## Uncharacterized protein (DYRK1A), Sus scrofa [ENSSSCP00000020815]

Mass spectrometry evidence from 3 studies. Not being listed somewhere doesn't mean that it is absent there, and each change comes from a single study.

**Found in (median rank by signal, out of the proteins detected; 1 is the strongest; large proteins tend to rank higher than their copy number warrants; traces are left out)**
  left atrium: rank 2800 of 5200 (1 study)
  left ventricle: rank 3000 of 5000 (1 study)
  right ventricle: rank 3000 of 5000 (1 study)
  right atrium: rank 3200 of 5200 (1 study)
  pituitary gland: rank 3600 of 6400 (1 study)

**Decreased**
  longissimus dorsi muscle of small-body Lijiang pigs; 6 months vs 0 months old, small-body Lijiang pigs: 2.1x (n=3)